# Malonyl-CoA-acyl carrier protein transacylase, mitochondrial (MCAT) in Homo sapiens (entries 1 to 249 of 498)

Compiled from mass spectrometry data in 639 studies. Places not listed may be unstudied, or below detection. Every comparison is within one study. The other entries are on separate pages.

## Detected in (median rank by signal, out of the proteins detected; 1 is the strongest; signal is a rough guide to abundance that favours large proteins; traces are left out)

- epithelial cells; rank 470 of 2900 (1 study)
- valve interstitial cells; rank 940 of 7600 (1 study)
- pancreatic cancer cells; rank 1000 of 5900 (2 studies, 660 to 1400)
- BT12 cells; rank 780 of 2400 (1 study)
- THP-1 macrophages (Homo sapiens with Vaccinia virus); rank 1400 of 7200 (1 study)
- PEO1 cells; rank 1400 of 6300 (1 study)
- LS180 cells; rank 1900 of 11000 (1 study)
- prostate tumor orthograft (Homo sapiens with Mus musculus); rank 990 of 3000 (1 study)
- 2-cell embryo; rank 1400 of 6100 (1 study)
- RMG-1 cells; rank 940 of 2500 (1 study)
- Flp-In T-REx 293 cells; rank 1700 of 8300 (1 study)
- 293T cells (Homo sapiens with Severe acute respiratory syndrome coronavirus 2); rank 1700 of 7600 (1 study)
- germinal vesicle oocytes; rank 1500 of 6000 (1 study)
- kidney tubules; rank 1400 of 5000 (1 study)
- SU.86.86 cells; rank 1800 of 7900 (1 study)
- KYSE-270 cells; rank 1800 of 8300 (1 study)
- bronchial epithelial cells; rank 1300 of 3700 (1 study)
- iPSC-derived macrophages; rank 2000 of 9100 (1 study)
- blastocyst; rank 1700 of 5800 (1 study)
- OV231 cells; rank 1900 of 7200 (1 study)
- primary hepatocytes; rank 1600 of 5400 (2 studies, 820 to 2400)
- VL-17A cells; rank 1800 of 6100 (1 study)
- 293T cells; rank 1700 of 5400 (2 studies)
- D283 Med cells; rank 2300 of 9600 (1 study)
- Mast97 cells; rank 2200 of 8700 (1 study)
- monocytes; rank 1500 of 3900 (1 study)
- Huh7 cells (Homo sapiens with Severe acute respiratory syndrome coronavirus 2); rank 2100 of 7600 (1 study)
- 1321N1 cells; rank 2600 of 11000 (1 study)
- endothelial colony forming cells; rank 2300 of 8300 (1 study)
- kidney tubulointerstitium; rank 2100 of 6800 (1 study)
- proximal tubular epithelial cells; rank 2000 of 6400 (1 study)
- oocytes; rank 1100 of 1900 (1 study)
- SK-MEL-28 cells; rank 2100 of 7000 (2 studies, 1600 to 2700)
- SW1463 cells; rank 2400 of 8600 (1 study)
- H441 cells; rank 2300 of 7700 (2 studies)
- LNCaP cells; rank 2100 of 6300 (5 studies, 730 to 2700)
- jejunal enteroids; rank 2100 of 6700 (1 study)
- T-REx-293 cells; rank 2200 of 7100 (2 studies)
- heart left ventricle; rank 2200 of 6800 (2 studies, 1900 to 2400)
- JHOC-5 cells; rank 2200 of 6900 (2 studies, 2000 to 2300)
- HMC3 cells; rank 2400 of 8100 (2 studies, 1300 to 3500)
- Caco-2 cells; rank 2000 of 5700 (4 studies, 710 to 2400)
- KCNR cells; rank 2500 of 8700 (1 study)
- BE(2)-C cells; rank 2000 of 5400 (2 studies, 1400 to 2500)
- bone marrow plasma cells; rank 2000 of 5900 (1 study)
- imBMEP-A cells; rank 1600 of 3500 (1 study)
- MAST109 cells; rank 2600 of 8700 (1 study)
- KM12 cells; rank 2000 of 5500 (2 studies, 1400 to 2700)
- HepaRG cells; rank 1400 of 2400 (1 study)
- MDA-MB-435 cells; rank 1300 of 2000 (1 study)
- MEG-01 cells; rank 2400 of 7300 (2 studies, 2300 to 2500)
- SW620 cells; rank 2400 of 6700 (4 studies, 2100 to 3400)
- enteroids; rank 2300 of 6300 (1 study)
- SK-N-BE(2) cells (Homo sapiens with Human alphaherpesvirus 3); rank 2200 of 5600 (1 study)
- Flp-In 293 cells; rank 2500 of 7700 (1 study)
- COR-L24 cells; rank 2700 of 8500 (1 study)
- HEK293T cells; rank 2300 of 6300 (29 studies, middle half 1900 to 2900)
- JSQ-3 cells; rank 1700 of 3300 (1 study)
- lymphoma cell lines; rank 2800 of 9100 (1 study)
- VCaP cells; rank 2300 of 6300 (2 studies, 2000 to 2700)
- LPS141 cells; rank 2400 of 6600 (1 study)
- skin tumor; rank 2400 of 6500 (1 study)
- Calu-3 cells; rank 2600 of 7400 (2 studies, 2000 to 3200)
- Ramos cells; rank 2200 of 5500 (4 studies, 1800 to 2900)
- RKO cells; rank 2300 of 5900 (7 studies, 1600 to 4400)
- cultured breast cell line; rank 2500 of 6900 (1 study)
- HEK293 cells; rank 2500 of 6800 (37 studies, middle half 2100 to 3300)
- HL-60 cells; rank 2300 of 5500 (4 studies, 1600 to 2700)
- SKOV3-IP1 cells; rank 2400 of 6300 (1 study)
- QBI-293 cells; rank 2600 of 7000 (1 study)
- SNU-C5 cells (Homo sapiens with Escherichia coli); rank 2900 of 9100 (1 study)
- HCT116 cells; rank 2400 of 6000 (25 studies, middle half 2200 to 2800)
- AMO-1 cells; rank 2200 of 5300 (1 study)
- MDA-MB-231-LM2 cells; rank 2300 of 5600 (1 study)
- OE33 cells; rank 2300 of 5500 (1 study)
- intestinal epithelial cell monolayers; rank 2300 of 5500 (1 study)
- N/TERT-1 keratinocytes; rank 2600 of 6900 (1 study)
- UMRC-2 cells; rank 1500 of 2400 (1 study)
- kidney; rank 2000 of 4200 (4 studies, 1500 to 3000)
- mammary xenograft tumor (Homo sapiens with Mus musculus); rank 2800 of 8100 (1 study)
- RC-K8 cells; rank 2800 of 7800 (1 study)
- C3A cells; rank 1900 of 3400 (1 study)
- HEK293 Flp-In cells; rank 2900 of 8400 (1 study)
- occipital artery; rank 2000 of 4200 (1 study)
- AML cells; rank 2400 of 5800 (4 studies, 1800 to 3400)
- EGI-1 cells; rank 2400 of 5800 (1 study)
- KURAMOCHI cells; rank 2300 of 5100 (1 study)
- colon organoids; rank 2700 of 7500 (1 study)
- gastric cancer cell lines; rank 2800 of 7500 (1 study)
- skin organoid epidermis; rank 2700 of 7100 (1 study)
- SK-N-BE(2)-C cells; rank 2200 of 4700 (1 study)
- bone marrow mesenchymal stem cells; rank 2000 of 4000 (1 study)
- Merkel cell carcinoma xenograft tumor (Homo sapiens with Mus musculus); rank 3300 of 11000 (1 study)
- PSN1 cells; rank 3000 of 8900 (1 study)
- prostate cancer cells; rank 2700 of 7100 (3 studies, 600 to 4100)
- OCI-Ly1 cells; rank 2900 of 7900 (1 study)
- HepG2 cells; rank 2600 of 6400 (18 studies, middle half 2100 to 2800)
- cultured adipocytes; rank 2500 of 6000 (1 study)
- H1299 cells; rank 2800 of 7300 (3 studies, 2500 to 2800)
- HT-1080 cells; rank 3000 of 8500 (2 studies, 2900 to 3100)
- U-87 MG cells; rank 2900 of 7900 (2 studies, 1900 to 3900)
- Caco-2 cells (Homo sapiens with Severe acute respiratory syndrome coronavirus 2); rank 2300 of 5100 (4 studies, 2000 to 2900)
- Huh7 cells (Homo sapiens with MERS coronavirus); rank 2700 of 6900 (1 study)
- SW480 cells; rank 2700 of 6900 (7 studies, 2600 to 4100)
- MCF10A cells; rank 2800 of 7200 (5 studies, 1600 to 4000)
- WaGa cells (Homo sapiens with Merkel cell polyomavirus); rank 2100 of 4200 (1 study)
- hESC-derived organoids; rank 2800 of 7200 (1 study)
- MDA-MB-468 cells; rank 2700 of 6700 (3 studies, 2000 to 2900)
- Caki-2 cells; rank 1900 of 3300 (1 study)
- Calu-3 cells (Homo sapiens with Severe acute respiratory syndrome coronavirus 2); rank 2900 of 7400 (4 studies, 2100 to 3900)
- patient-derived tumoroids; rank 2700 of 6600 (1 study)
- Hs 578T cells; rank 2500 of 5600 (2 studies)
- transplanted colon organoids; rank 2300 of 4700 (1 study)
- TEX cells; rank 2800 of 6800 (1 study)
- kidney cortex; rank 2300 of 4600 (2 studies, 2000 to 2600)
- NCI-H660 cells; rank 3300 of 9500 (1 study)
- SF188 cells; rank 1800 of 2800 (1 study)
- peripheral blood AML blasts; rank 2500 of 5500 (1 study)
- hepatocytes; rank 2300 of 4500 (5 studies, 2100 to 2400)
- iPSC-derived astrocytes; rank 2800 of 6800 (3 studies, 2100 to 4100)
- low-grade serous ovarian carcinoma cell lines; rank 2500 of 5500 (1 study)
- SNU-C5 cells; rank 3100 of 8000 (1 study)
- mobilized peripheral blood CD34+ cells; rank 3100 of 8300 (1 study)
- HT-29 cells; rank 3100 of 8300 (4 studies, 1900 to 4200)
- HepAD38 cells; rank 2300 of 4400 (1 study)
- adrenal gland; rank 2900 of 6900 (2 studies, 2000 to 3700)
- urothelial tumoroids; rank 2100 of 3800 (1 study)
- HCCLM3 cells; rank 2600 of 5800 (1 study)
- OVCAR-8 cells; rank 2800 of 6300 (2 studies, 1900 to 3600)
- RH36 cells; rank 2300 of 4300 (1 study)
- leukemic stem/progenitor cells; rank 3100 of 7800 (1 study)
- UM-UC-3 cells; rank 2300 of 4100 (2 studies, 1900 to 2600)
- bladder cancer cell lines; rank 2500 of 4900 (1 study)
- intestinal organoid monolayers (Homo sapiens with microbial community); rank 2800 of 6300 (1 study)
- breast tumor; rank 2500 of 4900 (3 studies, 900 to 3300)
- TT cells; rank 3200 of 8100 (1 study)
- KM12C cells; rank 2900 of 6800 (1 study)
- colorectal adenoma; rank 2600 of 5200 (2 studies, 2200 to 2900)
- cervical squamous cell carcinoma cells; rank 2800 of 6300 (1 study)
- RD cells; rank 3100 of 7700 (2 studies, 1900 to 4400)
- MCF-7 cells; rank 2900 of 6500 (16 studies, middle half 2500 to 3500)
- SK-BR-3 cells; rank 2700 of 5700 (2 studies, 1700 to 3600)
- Huh7 cells; rank 3100 of 7400 (9 studies, middle half 2100 to 3700)
- NALM-6 cells; rank 3200 of 8100 (1 study)
- bile duct; rank 2400 of 4600 (1 study)
- THP-1 macrophages; rank 2700 of 5600 (4 studies, 1700 to 3700)
- lung adenocarcinoma cells; rank 3000 of 7100 (2 studies, 1400 to 4700)
- pluripotent stem cells; rank 2700 of 5600 (1 study)
- DLD-1 cells; rank 3200 of 7800 (4 studies, 2400 to 3800)
- GP2d cells; rank 2900 of 6200 (1 study)
- OCI-AML2 cells; rank 2600 of 5200 (2 studies, 1900 to 3300)
- jejunal enterocytes; rank 2900 of 6200 (1 study)
- colon cancer cells; rank 2900 of 6100 (1 study)
- OPM-2 cells; rank 3300 of 8100 (1 study)
- A-498 cells; rank 3200 of 7400 (1 study)
- hematopoietic stem cells; rank 2200 of 3500 (1 study)
- BT-474 cells; rank 2900 of 6100 (3 studies, 1800 to 3600)
- AML blasts; rank 2800 of 5800 (2 studies, 2400 to 3200)
- diffuse intrinsic pontine glioma cells; rank 2300 of 3800 (1 study)
- MM.1S cells; rank 2900 of 6100 (6 studies, 2300 to 3200)
- T47D cells; rank 2800 of 5700 (2 studies, 2100 to 3500)
- 22Rv1 cells; rank 2900 of 6000 (5 studies, 2000 to 4000)
- Jurkat cells; rank 3000 of 6500 (13 studies, middle half 2700 to 3300)
- THP-1 cells (Homo sapiens with Semliki Forest virus); rank 2600 of 4900 (1 study)
- SK-OV-3 cells; rank 2600 of 4800 (3 studies, 1400 to 2900)
- HAP1 cells; rank 3200 of 7100 (9 studies, middle half 2800 to 3400)
- cultured cancer cells; rank 3400 of 8300 (1 study)
- Kasumi-1 cells; rank 2700 of 5200 (2 studies, 1400 to 4000)
- HEK293A cells; rank 2500 of 4400 (1 study)
- SEM cells; rank 3400 of 8100 (1 study)
- LS1034 cells; rank 3300 of 7900 (1 study)
- liver spheroids; rank 2900 of 5900 (1 study)
- tumor pericytes; rank 2800 of 5600 (1 study)
- OV81.2 cells; rank 3200 of 7200 (1 study)
- temporal artery; rank 2400 of 4200 (1 study)
- LP-1 cells; rank 3400 of 8100 (1 study)
- acute myeloid leukemia cells; rank 2500 of 4300 (1 study)
- myocardium; rank 2900 of 6000 (1 study)
- LM3 cells; rank 2800 of 5300 (1 study)
- T cells; rank 2500 of 4400 (1 study)
- iPSC-derived cardiomyocytes; rank 3000 of 6100 (4 studies, 1800 to 3400)
- PC-3 cells; rank 3300 of 7200 (6 studies, 2600 to 4200)
- JJN-3 cells; rank 3500 of 8400 (1 study)
- peripheral blood leukemia cells; rank 2900 of 5600 (3 studies, 2500 to 3600)
- SK-N-BE(2) cells; rank 3100 of 6600 (2 studies, 2100 to 4100)
- U2OS cells; rank 3200 of 6600 (13 studies, middle half 2700 to 3800)
- urothelial tumor cells; rank 2400 of 3700 (1 study)
- retinal pigment epithelium; rank 3300 of 7100 (1 study)
- A431 cells; rank 3500 of 7900 (3 studies, 2600 to 4700)
- OECM-1 cells; rank 3200 of 6700 (1 study)
- IGROV1 cells; rank 2800 of 5200 (1 study)
- SCC-25 cells; rank 2200 of 3300 (1 study)
- prefrontal cortex; rank 3600 of 8500 (1 study)
- Expi293F cells; rank 2300 of 3400 (1 study)
- MOLT-4 cells; rank 2900 of 5600 (2 studies, 2900 to 3000)
- CD34+ hematopoietic stem/progenitor cells; rank 3300 of 7000 (1 study)
- lung; rank 3900 of 9800 (2 studies, 2900 to 4900)
- A549 cells (Homo sapiens with Human adenovirus C serotype 5); rank 3000 of 5600 (1 study)
- iPSC-derived retinal pigment epithelium; rank 3500 of 7600 (1 study)
- NCI-H929 cells; rank 3700 of 8500 (1 study)
- nasal epithelium ALI culture (Homo sapiens with Severe acute respiratory syndrome coronavirus 2); rank 2600 of 4300 (1 study)
- OMM2.3 cells; rank 2300 of 3300 (1 study)
- hepatocyte spheroids; rank 2400 of 3700 (1 study)
- craniopharyngioma; rank 2900 of 5300 (1 study)
- right atrium; rank 2900 of 5200 (2 studies, 2700 to 3100)
- pancreas; rank 3000 of 5500 (2 studies, 2600 to 3300)
- A549 cells; rank 3400 of 7300 (17 studies, middle half 3200 to 3900)
- JeKo-1 cells; rank 3000 of 5500 (1 study)
- OVCAR-3 cells; rank 3700 of 8700 (2 studies, 2200 to 5300)
- nasal epithelium ALI culture; rank 2600 of 4300 (1 study)
- SW48 cells; rank 2300 of 3400 (1 study)
- AsPC-1 cells; rank 2900 of 5300 (2 studies, 2600 to 3300)
- HEK293T cells (Homo sapiens with Severe acute respiratory syndrome coronavirus 2); rank 2900 of 5200 (1 study)
- MIA PaCa-2 cells; rank 3200 of 6100 (8 studies, middle half 2800 to 3700)
- A549 cells (Homo sapiens with Influenza A virus); rank 3800 of 8800 (2 studies, 3000 to 4600)
- A2780 cells; rank 3500 of 7300 (3 studies, 3000 to 3900)
- A549 cells (Homo sapiens with Simian adenovirus Y25 with Severe acute respiratory syndrome coronavirus 2); rank 3300 of 6400 (1 study)
- PeTa cells; rank 2500 of 3700 (1 study)
- A431/CCKBR cells; rank 2400 of 3500 (1 study)
- H460 cells; rank 3300 of 6500 (1 study)
- K562 cells; rank 3300 of 6500 (14 studies, middle half 2900 to 3500)
- cancer cell lines; rank 3400 of 6900 (2 studies, 3200 to 3600)
- GSC456 glioblastoma stem cells; rank 3400 of 7000 (1 study)
- MV4-11 cells; rank 3500 of 7000 (4 studies, 2700 to 3800)
- iPSC-derived cortical neurons; rank 2800 of 4600 (1 study)
- jejunal mucosa; rank 3300 of 6400 (1 study)
- RCC4 cells; rank 3300 of 6300 (1 study)
- cerebral organoids; rank 3500 of 7300 (2 studies, 2600 to 4400)
- HUVEC-CS cells; rank 3200 of 5900 (1 study)
- SK-MEL-239 cells; rank 2800 of 4700 (1 study)
- colorectal cancer organoids; rank 3300 of 6300 (2 studies, 2700 to 3900)
- embryonic stem cells; rank 3500 of 7200 (5 studies, 2700 to 5100)
- PANC-1 cells; rank 3700 of 7800 (3 studies, 3200 to 4000)
- iPSC-derived neural cells; rank 3800 of 8300 (1 study)
- neural stem cells; rank 3800 of 8400 (2 studies, 3800 to 3900)
- KM12SM cells; rank 3400 of 6700 (1 study)
- heart; rank 2700 of 4200 (1 study)
- MEL202 R625G-DEG cells; rank 3700 of 7900 (1 study)
- white matter; rank 3500 of 6900 (1 study)
- renal proximal tubular epithelial cells; rank 3600 of 7500 (1 study)
- left atrium; rank 3100 of 5300 (1 study)
- SK-HEP-1 cells; rank 2500 of 3600 (1 study)
- ES-2 cells; rank 2900 of 4800 (1 study)
- liver; rank 3100 of 5200 (8 studies, middle half 2600 to 3700)
- renal proximal tubular epithelial cells (Homo sapiens with BK polyomavirus); rank 3700 of 7500 (1 study)
- organotypic epidermis; rank 3500 of 6700 (1 study)
- AC16 cells; rank 3400 of 6500 (2 studies, 3100 to 3800)
- cardiac organoids; rank 3100 of 5200 (2 studies, 2200 to 3900)
- CD4+ T cells; rank 3800 of 7700 (2 studies, 2300 to 5200)